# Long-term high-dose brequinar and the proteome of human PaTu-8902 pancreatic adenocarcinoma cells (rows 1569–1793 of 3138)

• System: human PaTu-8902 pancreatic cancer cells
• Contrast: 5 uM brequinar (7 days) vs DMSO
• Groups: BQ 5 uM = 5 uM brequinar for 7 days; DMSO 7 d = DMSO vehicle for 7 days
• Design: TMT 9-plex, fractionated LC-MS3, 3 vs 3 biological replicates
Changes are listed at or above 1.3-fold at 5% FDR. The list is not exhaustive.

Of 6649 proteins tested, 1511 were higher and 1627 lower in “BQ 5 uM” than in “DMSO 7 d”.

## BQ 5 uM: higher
• PPT1 Palmitoyl-protein thioesterase 1 [P50897] | 1.6×, 3/3 agree, q=5e-06
• PON2 Serum paraoxonase/arylesterase 2 [Q15165] | 1.6×, 3/3 agree, q=8e-06
• TMED5 Transmembrane emp24 domain-containing protein 5 [Q9Y3A6] | 1.6×, 3/3 agree, q=3e-05
• MRGBP MRG/MORF4L-binding protein [Q9NV56] | 1.6×, 3/3 agree, q=2e-06
• SASS6 Spindle assembly abnormal protein 6 homolog [Q6UVJ0] | 1.6×, 3/3 agree, q=0.0002
• HSD17B8 (3R)-3-hydroxyacyl-CoA dehydrogenase [Q92506] | 1.6×, 3/3 agree, q=3e-05
• PDIA3 Protein disulfide-isomerase A3 [P30101] | 1.6×, 3/3 agree, q=7e-06
• DIDO1 Death-inducer obliterator 1 [Q9BTC0] | 1.6×, 3/3 agree, q=6e-06
• DECR2 Peroxisomal 2,4-dienoyl-CoA reductase [(3E)-enoyl-CoA-producing] [Q9NUI1] | 1.6×, 3/3 agree, q=5e-06
• REEP5 Receptor expression-enhancing protein 5 [Q00765] | 1.6×, 3/3 agree, q=5e-05
• PRDX2 Peroxiredoxin-2 [P32119] | 1.6×, 3/3 agree, q=0.0001
• DNAJA4 DnaJ homolog subfamily A member 4 [Q8WW22] | 1.6×, 3/3 agree, q=2e-05
• TJP3 Tight junction protein ZO-3 [O95049] | 1.6×, 3/3 agree, q=5e-06
• AGO3 Protein argonaute-3 [Q9H9G7] | 1.6×, 3/3 agree, q=1e-05
• ILKAP Integrin-linked kinase-associated serine/threonine phosphatase 2C [Q9H0C8] | 1.6×, 3/3 agree, q=0.0001
• SLC44A2 Choline transporter-like protein 2 [Q8IWA5] | 1.6×, 3/3 agree, q=9e-06
• S100A6 Protein S100-A6 [P06703] | 1.6×, 3/3 agree, q=0.0002
• PDLIM5 PDZ and LIM domain protein 5 [Q96HC4] | 1.6×, 3/3 agree, q=0.0008
• KRT7 Keratin, type II cytoskeletal 7 [P08729] | 1.6×, 3/3 agree, q=0.002
• NDUFB8 NADH dehydrogenase [ubiquinone] 1 beta subcomplex subunit 8, mitochondrial [O95169] | 1.6×, 3/3 agree, q=0.0004
• CWF19L1 CWF19-like protein 1 [Q69YN2] | 1.6×, 3/3 agree, q=2e-05
• IDH1 Isocitrate dehydrogenase [NADP] cytoplasmic [O75874] | 1.6×, 3/3 agree, q=2e-05
• UBE2F NEDD8-conjugating enzyme UBE2F [Q969M7] | 1.5×, 3/3 agree, q=0.0002
• MACO1 Macoilin [Q8N5G2] | 1.5×, 3/3 agree, q=7e-06
• RMDN3 Regulator of microtubule dynamics protein 3 [Q96TC7] | 1.5×, 3/3 agree, q=2e-05
• H3BN98 40S ribosomal protein S15a | 1.5×, 3/3 agree, q=9e-06
• ELF3 ETS-related transcription factor Elf-3 [P78545] | 1.5×, 3/3 agree, q=4e-05
• TMED10 Transmembrane emp24 domain-containing protein 10 [P49755] | 1.5×, 3/3 agree, q=4e-05
• AKAP1 A-kinase anchor protein 1, mitochondrial [Q92667] | 1.5×, 3/3 agree, q=4e-06
• BLTP2 Bridge-like lipid transfer protein family member 2 [Q14667] | 1.5×, 3/3 agree, q=1e-05
• RP2 Protein XRP2 [O75695] | 1.5×, 3/3 agree, q=1e-05
• GSTK1 Glutathione S-transferase kappa 1 [Q9Y2Q3] | 1.5×, 3/3 agree, q=2e-05
• LMNA Prelamin-A/C [P02545] | 1.5×, 3/3 agree, q=0.0001
• DGKA Diacylglycerol kinase alpha [P23743] | 1.5×, 3/3 agree, q=6e-05
• UBL3 Ubiquitin-like protein 3 [O95164] | 1.5×, 3/3 agree, q=3e-05
• UBE2I SUMO-conjugating enzyme UBC9 [P63279] | 1.5×, 3/3 agree, q=2e-05
• TMEM237 Transmembrane protein 237 [Q96Q45] | 1.5×, 3/3 agree, q=0.0002
• DDAH1 N(G),N(G)-dimethylarginine dimethylaminohydrolase 1 [O94760] | 1.5×, 3/3 agree, q=0.0004
• BAK1 Bcl-2 homologous antagonist/killer [Q16611] | 1.5×, 3/3 agree, q=3e-05
• QKI KH domain-containing RNA-binding protein QKI [Q96PU8] | 1.5×, 3/3 agree, q=4e-06
• MLLT3 Protein AF-9 [P42568] | 1.5×, 3/3 agree, q=0.0002
• LZIC Protein LZIC [Q8WZA0] | 1.5×, 3/3 agree, q=7e-05
• SPRED2 Sprouty-related, EVH1 domain-containing protein 2 [Q7Z698] | 1.5×, 3/3 agree, q=9e-06
• GOT2 Aspartate aminotransferase, mitochondrial [P00505] | 1.5×, 3/3 agree, q=7e-06
• SNX9 Sorting nexin-9 [Q9Y5X1] | 1.5×, 3/3 agree, q=2e-05
• GPR89B Golgi pH regulator B [P0CG08] | 1.5×, 3/3 agree, q=9e-06
• PLEKHM3 Pleckstrin homology domain-containing family M member 3 [Q6ZWE6] | 1.5×, 3/3 agree, q=1e-05
• HM13 Signal peptide peptidase [Q8TCT9] | 1.5×, 3/3 agree, q=3e-05
• DECR1 2,4-dienoyl-CoA reductase [(3E)-enoyl-CoA-producing], mitochondrial [Q16698] | 1.5×, 3/3 agree, q=9e-06
• NIF3L1 NIF3-like protein 1 [Q9GZT8] | 1.5×, 3/3 agree, q=7e-06
• CAST Calpastatin [P20810] | 1.5×, 3/3 agree, q=0.0004
• SET Protein SET [Q01105] | 1.5×, 3/3 agree, q=3e-05
• CHMP1B Charged multivesicular body protein 1b [Q7LBR1] | 1.5×, 3/3 agree, q=1e-05
• CAND1 Cullin-associated NEDD8-dissociated protein 1 [Q86VP6] | 1.5×, 3/3 agree, q=3e-05
• NUDT19 Acyl-coenzyme A diphosphatase NUDT19 [A8MXV4] | 1.5×, 3/3 agree, q=8e-06
• NDUFS5 NADH dehydrogenase [ubiquinone] iron-sulfur protein 5 [O43920] | 1.5×, 3/3 agree, q=5e-06
• PPP1R21 Protein phosphatase 1 regulatory subunit 21 [Q6ZMI0] | 1.5×, 3/3 agree, q=1e-05
• BPNT1 3'(2'),5'-bisphosphate nucleotidase 1 [O95861] | 1.5×, 3/3 agree, q=1e-05
• STX7 Syntaxin-7 [O15400] | 1.5×, 3/3 agree, q=1e-05
• SLC25A52 Mitochondrial nicotinamide adenine dinucleotide transporter SLC25A52 [Q3SY17] | 1.5×, 3/3 agree, q=5e-06
• CBR4 3-oxoacyl-[acyl-carrier-protein] reductase [Q8N4T8] | 1.5×, 3/3 agree, q=2e-05
• LIPT2 Octanoyl-[acyl-carrier-protein]:protein N-octanoyltransferase LIPT2, mitochondrial [A6NK58] | 1.5×, 3/3 agree, q=0.0008
• ECHS1 Enoyl-CoA hydratase, mitochondrial [P30084] | 1.5×, 3/3 agree, q=4e-06
• TPST2 Protein-tyrosine sulfotransferase 2 [O60704] | 1.5×, 3/3 agree, q=0.002
• ABCD3 ATP-binding cassette sub-family D member 3 [P28288] | 1.5×, 3/3 agree, q=4e-06
• ITPR1 Inositol 1,4,5-trisphosphate-gated calcium channel ITPR1 [Q14643] | 1.5×, 3/3 agree, q=1e-05
• DSCC1 Sister chromatid cohesion protein DCC1 [Q9BVC3] | 1.5×, 3/3 agree, q=5e-06
• PREB Guanine nucleotide-exchange factor SEC12 [Q9HCU5] | 1.5×, 3/3 agree, q=3e-05
• GCFC2 Intron Large complex component GCFC2 [P16383] | 1.5×, 3/3 agree, q=1e-05
• TRMT5 tRNA (guanine(37)-N(1))-methyltransferase [Q32P41] | 1.5×, 3/3 agree, q=2e-05
• PPIE Peptidyl-prolyl cis-trans isomerase E [Q9UNP9] | 1.5×, 3/3 agree, q=6e-06
• GTF2F2 General transcription factor IIF subunit 2 [P13984] | 1.5×, 3/3 agree, q=3e-05
• IDH3A Isocitrate dehydrogenase [NAD] subunit alpha, mitochondrial [P50213] | 1.5×, 3/3 agree, q=1e-05
• TSSC4 U5 small nuclear ribonucleoprotein TSSC4 [Q9Y5U2] | 1.5×, 3/3 agree, q=3e-05
• SUPT4H1 Transcription elongation factor SPT4 [P63272] | 1.5×, 3/3 agree, q=0.0001
• RRAS Ras-related protein R-Ras [P10301] | 1.5×, 3/3 agree, q=4e-05
• ACADSB Short/branched chain specific acyl-CoA dehydrogenase, mitochondrial [P45954] | 1.5×, 3/3 agree, q=5e-06
• VMA22 Vacuolar ATPase assembly protein VMA22 [Q96NT0] | 1.5×, 3/3 agree, q=2e-05
• SH3TC2 SH3 domain and tetratricopeptide repeat-containing protein 2 [Q8TF17] | 1.5×, 3/3 agree, q=3e-05
• PUS7 Pseudouridylate synthase 7 homolog [Q96PZ0] | 1.5×, 3/3 agree, q=4e-05
• THBS4 Thrombospondin-4 [P35443] | 1.5×, 3/3 agree, q=0.001
• SCAMP1 Secretory carrier-associated membrane protein 1 [O15126] | 1.5×, 3/3 agree, q=7e-06
• CDH3 Cadherin-3 [P22223] | 1.5×, 3/3 agree, q=2e-05
• TMEM68 DGAT1/2-independent enzyme synthesizing storage lipids [Q96MH6] | 1.5×, 3/3 agree, q=0.0003
• ERCC8 DNA excision repair protein ERCC-8 [Q13216] | 1.5×, 3/3 agree, q=2e-05
• CD274 Programmed cell death 1 ligand 1 [Q9NZQ7] | 1.5×, 3/3 agree, q=1e-05
• FHL2 Four and a half LIM domains protein 2 [Q14192] | 1.5×, 3/3 agree, q=3e-05
• PDIA5 Protein disulfide-isomerase A5 [Q14554] | 1.5×, 3/3 agree, q=5e-06
• C9orf78 Splicing factor C9orf78 [Q9NZ63] | 1.5×, 3/3 agree, q=5e-05
• DUS3L tRNA-dihydrouridine(47) synthase [NAD(P)(+)]-like [Q96G46] | 1.5×, 3/3 agree, q=1e-05
• ZNF408 Zinc finger protein 408 [Q9H9D4] | 1.5×, 3/3 agree, q=8e-06
• ALG1 Chitobiosyldiphosphodolichol beta-mannosyltransferase [Q9BT22] | 1.5×, 3/3 agree, q=9e-06
• BCAP31 B-cell receptor-associated protein 31 [P51572] | 1.5×, 3/3 agree, q=6e-05
• TOR1AIP1 Torsin-1A-interacting protein 1 [Q5JTV8] | 1.5×, 3/3 agree, q=1e-05
• ATP13A2 Polyamine-transporting ATPase 13A2 [Q9NQ11] | 1.5×, 3/3 agree, q=7e-05
• TDP2 Tyrosyl-DNA phosphodiesterase 2 [O95551] | 1.5×, 3/3 agree, q=9e-05
• PVR Poliovirus receptor [P15151] | 1.5×, 3/3 agree, q=7e-05
• IP6K1 Inositol hexakisphosphate kinase 1 [Q92551] | 1.5×, 3/3 agree, q=3e-05
• ZCCHC8 Zinc finger CCHC domain-containing protein 8 [Q6NZY4] | 1.5×, 3/3 agree, q=1e-05
• SFXN5 Sideroflexin-5 [Q8TD22] | 1.5×, 3/3 agree, q=2e-05
• M6PR Cation-dependent mannose-6-phosphate receptor [P20645] | 1.5×, 3/3 agree, q=4e-06
• ATP6V1D V-type proton ATPase subunit D [Q9Y5K8] | 1.5×, 3/3 agree, q=3e-05
• CDS2 Phosphatidate cytidylyltransferase 2 [O95674] | 1.5×, 3/3 agree, q=1e-05
• TCOF1 Treacle protein [Q13428] | 1.5×, 3/3 agree, q=6e-05
• WDFY1 WD repeat and FYVE domain-containing protein 1 [Q8IWB7] | 1.5×, 3/3 agree, q=4e-05
• NOSIP Nitric oxide synthase-interacting protein [Q9Y314] | 1.5×, 3/3 agree, q=0.0001
• ACBD5 Acyl-CoA-binding domain-containing protein 5 [Q5T8D3] | 1.5×, 3/3 agree, q=5e-06
• DOCK8 Dedicator of cytokinesis protein 8 [Q8NF50] | 1.5×, 3/3 agree, q=2e-05
• USP5 Ubiquitin carboxyl-terminal hydrolase 5 [P45974] | 1.5×, 3/3 agree, q=4e-05
• JMY Junction-mediating and -regulatory protein [Q8N9B5] | 1.5×, 3/3 agree, q=0.0003
• CMTR1 Cap-specific mRNA (nucleoside-2'-O-)-methyltransferase 1 [Q8N1G2] | 1.5×, 3/3 agree, q=5e-06
• FOXJ2 Forkhead box protein J2 [Q9P0K8] | 1.5×, 3/3 agree, q=1e-05

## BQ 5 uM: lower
• LRSAM1 E3 ubiquitin-protein ligase LRSAM1 [Q6UWE0] | 1.6×, 3/3 agree, q=0.0001
• EEPD1 Endonuclease/exonuclease/phosphatase family domain-containing protein 1 [Q7L9B9] | 1.6×, 3/3 agree, q=1e-06
• PAN3 PAN2-PAN3 deadenylation complex subunit PAN3 [Q58A45] | 1.6×, 3/3 agree, q=8e-06
• CEP164 Centrosomal protein of 164 kDa [Q9UPV0] | 1.6×, 3/3 agree, q=0.0001
• EIF2AK4 eIF-2-alpha kinase GCN2 [Q9P2K8] | 1.6×, 3/3 agree, q=0.0001
• BIRC6 Dual E2 ubiquitin-conjugating enzyme/E3 ubiquitin-protein ligase BIRC6 [Q9NR09] | 1.6×, 3/3 agree, q=4e-05
• CCDC88C Protein Daple [Q9P219] | 1.6×, 3/3 agree, q=2e-05
• MVK Mevalonate kinase [Q03426] | 1.6×, 3/3 agree, q=7e-05
• HERC1 Probable E3 ubiquitin-protein ligase HERC1 [Q15751] | 1.6×, 3/3 agree, q=4e-05
• SDCBP Syntenin-1 [O00560] | 1.6×, 3/3 agree, q=5e-06
• TGS1 Trimethylguanosine synthase [Q96RS0] | 1.6×, 3/3 agree, q=2e-05
• IFIH1 Interferon-induced helicase C domain-containing protein 1 [Q9BYX4] | 1.6×, 3/3 agree, q=0.0009
• SREBF1 Sterol regulatory element-binding protein 1 [P36956] | 1.6×, 3/3 agree, q=2e-05
• KCTD9 BTB/POZ domain-containing protein KCTD9 [Q7L273] | 1.6×, 3/3 agree, q=1e-05
• BRD9 Bromodomain-containing protein 9 [Q9H8M2] | 1.6×, 3/3 agree, q=1e-05
• NDC80 Kinetochore protein NDC80 homolog [O14777] | 1.6×, 3/3 agree, q=1e-05
• MRTFB Myocardin-related transcription factor B [Q9ULH7] | 1.6×, 3/3 agree, q=0.0002
• WDR62 WD repeat-containing protein 62 [O43379] | 1.6×, 3/3 agree, q=0.003
• CSK Tyrosine-protein kinase CSK [P41240] | 1.6×, 3/3 agree, q=0.0001
• BCL10 B-cell lymphoma/leukemia 10 [O95999] | 1.6×, 3/3 agree, q=0.0002
• EIF4E2 Eukaryotic translation initiation factor 4E type 2 [O60573] | 1.6×, 3/3 agree, q=5e-05
• PHLPP1 PH domain leucine-rich repeat-containing protein phosphatase 1 [O60346] | 1.6×, 3/3 agree, q=6e-05
• CHST14 Carbohydrate sulfotransferase 14 [Q8NCH0] | 1.6×, 3/3 agree, q=7e-06
• IMPDH2 Inosine-5'-monophosphate dehydrogenase 2 [P12268] | 1.6×, 3/3 agree, q=0.0003
• MGRN1 E3 ubiquitin-protein ligase MGRN1 [O60291] | 1.6×, 3/3 agree, q=1e-05
• XXYLT1 Xyloside xylosyltransferase 1 [Q8NBI6] | 1.6×, 3/3 agree, q=2e-06
• IDI1 Isopentenyl-diphosphate Delta-isomerase 1 [Q13907] | 1.6×, 3/3 agree, q=3e-05
• ITGA6 Integrin alpha-6 [P23229] | 1.6×, 3/3 agree, q=2e-06
• DCAKD Dephospho-CoA kinase domain-containing protein [Q8WVC6] | 1.6×, 3/3 agree, q=6e-06
• NR2F6 Nuclear receptor subfamily 2 group F member 6 [P10588] | 1.6×, 3/3 agree, q=5e-06
• GOLGA2 Golgin subfamily A member 2 [Q08379] | 1.6×, 3/3 agree, q=5e-06
• METAP1 Methionine aminopeptidase 1 [P53582] | 1.6×, 3/3 agree, q=0.0002
• IFT74 Intraflagellar transport protein 74 homolog [Q96LB3] | 1.6×, 3/3 agree, q=2e-05
• NAP1L4 Nucleosome assembly protein 1-like 4 [Q99733] | 1.6×, 3/3 agree, q=0.0009
• TEX30 Testis-expressed protein 30 [Q5JUR7] | 1.6×, 3/3 agree, q=2e-05
• MARCHF7 E3 ubiquitin-protein ligase MARCHF7 [Q9H992] | 1.6×, 3/3 agree, q=1e-05
• CAT Catalase [P04040] | 1.6×, 3/3 agree, q=6e-06
• FBLIM1 Filamin-binding LIM protein 1 [Q8WUP2] | 1.6×, 3/3 agree, q=0.0002
• TOR3A Torsin-3A [Q9H497] | 1.6×, 3/3 agree, q=1e-05
• KLK6 Kallikrein-6 [Q92876] | 1.6×, 3/3 agree, q=8e-06
• RNF145 RING finger protein 145 [Q96MT1] | 1.6×, 3/3 agree, q=1e-05
• EPS8L2 Epidermal growth factor receptor kinase substrate 8-like protein 2 [Q9H6S3] | 1.6×, 3/3 agree, q=3e-05
• TRMT61B tRNA (adenine(58)-N(1))-methyltransferase, mitochondrial [Q9BVS5] | 1.6×, 3/3 agree, q=1e-05
• HERC2 E3 ubiquitin-protein ligase HERC2 [O95714] | 1.6×, 3/3 agree, q=8e-06
• PRPF8 Pre-mRNA-processing-splicing factor 8 [Q6P2Q9] | 1.6×, 3/3 agree, q=1e-05
• USP47 Ubiquitin carboxyl-terminal hydrolase 47 [Q96K76] | 1.6×, 3/3 agree, q=0.0003
• MPV17L2 Mpv17-like protein 2 [Q567V2] | 1.6×, 3/3 agree, q=1e-05
• NPM1 Nucleophosmin [P06748] | 1.6×, 3/3 agree, q=9e-06
• ILK Scaffold protein ILK [Q13418] | 1.6×, 3/3 agree, q=0.0002
• KANSL3 KAT8 regulatory NSL complex subunit 3 [Q9P2N6] | 1.6×, 3/3 agree, q=1e-05
• ETNK1 Ethanolamine kinase 1 [Q9HBU6] | 1.6×, 3/3 agree, q=8e-06
• NSUN5 28S rRNA (cytosine-C(5))-methyltransferase [Q96P11] | 1.6×, 3/3 agree, q=0.0002
• ADSS2 Adenylosuccinate synthetase isozyme 2 [P30520] | 1.6×, 3/3 agree, q=3e-05
• FLYWCH1 FLYWCH-type zinc finger-containing protein 1 [Q4VC44] | 1.6×, 3/3 agree, q=2e-05
• IRS1 Insulin receptor substrate 1 [P35568] | 1.6×, 3/3 agree, q=5e-05
• LRRFIP1 Leucine-rich repeat flightless-interacting protein 1 [Q32MZ4] | 1.6×, 3/3 agree, q=0.002
• RSAD1 Radical S-adenosyl methionine domain-containing protein 1, mitochondrial [Q9HA92] | 1.6×, 3/3 agree, q=1e-05
• MLKL Mixed lineage kinase domain-like protein [Q8NB16] | 1.6×, 3/3 agree, q=0.0005
• LATS1 Serine/threonine-protein kinase LATS1 [O95835] | 1.6×, 3/3 agree, q=0.0001
• DDX55 ATP-dependent RNA helicase DDX55 [Q8NHQ9] | 1.6×, 3/3 agree, q=5e-06
• ZNF217 Zinc finger protein 217 [O75362] | 1.6×, 3/3 agree, q=6e-06
• ENTPD2 Ectonucleoside triphosphate diphosphohydrolase 2 [Q9Y5L3] | 1.6×, 3/3 agree, q=0.0001
• MAP3K6 Mitogen-activated protein kinase kinase kinase 6 [O95382] | 1.6×, 3/3 agree, q=1e-05
• KMT2D Histone-lysine N-methyltransferase 2D [O14686] | 1.6×, 3/3 agree, q=9e-06
• FOCAD Focadhesin [Q5VW36] | 1.6×, 3/3 agree, q=0.0002
• TSPYL1 Testis-specific Y-encoded-like protein 1 [Q9H0U9] | 1.6×, 3/3 agree, q=2e-06
• C3orf38 Uncharacterized protein C3orf38 [Q5JPI3] | 1.6×, 3/3 agree, q=6e-06
• SMURF2 E3 ubiquitin-protein ligase SMURF2 [Q9HAU4] | 1.6×, 3/3 agree, q=2e-06
• SREBF2 Sterol regulatory element-binding protein 2 [Q12772] | 1.6×, 3/3 agree, q=2e-05
• HOOK2 Protein Hook homolog 2 [Q96ED9] | 1.6×, 3/3 agree, q=2e-05
• ADCY3 Adenylate cyclase type 3 [O60266] | 1.6×, 3/3 agree, q=9e-06
• EIF4A1 Eukaryotic initiation factor 4A-I [P60842] | 1.6×, 3/3 agree, q=0.0004
• MELK Maternal embryonic leucine zipper kinase [Q14680] | 1.6×, 3/3 agree, q=7e-06
• RTF2 Replication termination factor 2 [Q9BY42] | 1.6×, 3/3 agree, q=4e-05
• SFN 14-3-3 protein sigma [P31947] | 1.6×, 3/3 agree, q=0.0006
• SBF1 Myotubularin-related protein 5 [O95248] | 1.6×, 3/3 agree, q=5e-05
• RNF19A E3 ubiquitin-protein ligase RNF19A [Q9NV58] | 1.6×, 3/3 agree, q=5e-05
• BCAM Basal cell adhesion molecule [P50895] | 1.6×, 3/3 agree, q=6e-06
• PATZ1 POZ-, AT hook-, and zinc finger-containing protein 1 [Q9HBE1] | 1.6×, 3/3 agree, q=4e-05
• KIFBP KIF-binding protein [Q96EK5] | 1.6×, 3/3 agree, q=4e-06
• THADA tRNA (32-2'-O)-methyltransferase regulator THADA [Q6YHU6] | 1.6×, 3/3 agree, q=0.0002
• SETD3 Actin-histidine N-methyltransferase [Q86TU7] | 1.6×, 3/3 agree, q=0.0002
• SCFD2 Sec1 family domain-containing protein 2 [Q8WU76] | 1.6×, 3/3 agree, q=1e-05
• LARP1 La-related protein 1 [Q6PKG0] | 1.6×, 3/3 agree, q=1e-05
• CEP128 Centrosomal protein of 128 kDa [Q6ZU80] | 1.6×, 3/3 agree, q=5e-05
• TXNL4A Thioredoxin-like protein 4A [P83876] | 1.6×, 3/3 agree, q=0.0001
• CCDC85C Coiled-coil domain-containing protein 85C [A6NKD9] | 1.6×, 3/3 agree, q=9e-05
• PCF11 Pre-mRNA cleavage complex 2 protein Pcf11 [O94913] | 1.6×, 3/3 agree, q=5e-06
• RPS27A Ubiquitin-ribosomal protein eS31 fusion protein [P62979] | 1.6×, 3/3 agree, q=7e-06
• UBN1 Ubinuclein-1 [Q9NPG3] | 1.6×, 3/3 agree, q=5e-06
• SPTY2D1 Protein SPT2 homolog [Q68D10] | 1.6×, 3/3 agree, q=4e-06
• PYCR1 Pyrroline-5-carboxylate reductase 1, mitochondrial [P32322] | 1.6×, 3/3 agree, q=7e-06
• KPNA2 Importin subunit alpha-1 [P52292] | 1.6×, 3/3 agree, q=4e-06
• MBD4 Methyl-CpG-binding domain protein 4 [O95243] | 1.6×, 3/3 agree, q=0.0001
• FAM3C Protein FAM3C [Q92520] | 1.6×, 3/3 agree, q=9e-06
• URI1 Unconventional prefoldin RPB5 interactor 1 [O94763] | 1.6×, 3/3 agree, q=9e-05
• MARS1 Methionine--tRNA ligase, cytoplasmic [P56192] | 1.6×, 3/3 agree, q=0.0002
• ALDH3A2 Aldehyde dehydrogenase family 3 member A2 [P51648] | 1.6×, 3/3 agree, q=4e-05
• RPAP1 RNA polymerase II-associated protein 1 [Q9BWH6] | 1.6×, 3/3 agree, q=0.0004
• NME7 Nucleoside diphosphate kinase homolog 7 [Q9Y5B8] | 1.6×, 3/3 agree, q=3e-05
• PRR14L Protein PRR14L [Q5THK1] | 1.6×, 3/3 agree, q=5e-06
• HAUS1 HAUS augmin-like complex subunit 1 [Q96CS2] | 1.6×, 3/3 agree, q=0.0001
• SAMD4B Protein Smaug homolog 2 [Q5PRF9] | 1.6×, 3/3 agree, q=0.0001
• PANK4 4'-phosphopantetheine phosphatase [Q9NVE7] | 1.6×, 3/3 agree, q=8e-05
• HSD17B7 3-keto-steroid reductase/17-beta-hydroxysteroid dehydrogenase 7 [P56937] | 1.6×, 3/3 agree, q=5e-06
• PKD2 Polycystin-2 [Q13563] | 1.6×, 3/3 agree, q=9e-05
• SPCS2 Signal peptidase complex subunit 2 [Q15005] | 1.6×, 3/3 agree, q=2e-05
• ZNF512B Zinc finger protein 512B [Q96KM6] | 1.6×, 3/3 agree, q=4e-05
• MEX3D RNA-binding protein MEX3D [Q86XN8] | 1.6×, 3/3 agree, q=5e-05
• SLC7A6OS Probable RNA polymerase II nuclear localization protein SLC7A6OS [Q96CW6] | 1.6×, 3/3 agree, q=8e-06
• L3MBTL3 Lethal(3)malignant brain tumor-like protein 3 [Q96JM7] | 1.6×, 3/3 agree, q=8e-06
• ARAP3 Arf-GAP with Rho-GAP domain, ANK repeat and PH domain-containing protein 3 [Q8WWN8] | 1.6×, 3/3 agree, q=3e-05
• RGPD5 RANBP2-like and GRIP domain-containing protein 5/6 [Q99666] | 1.6×, 3/3 agree, q=7e-06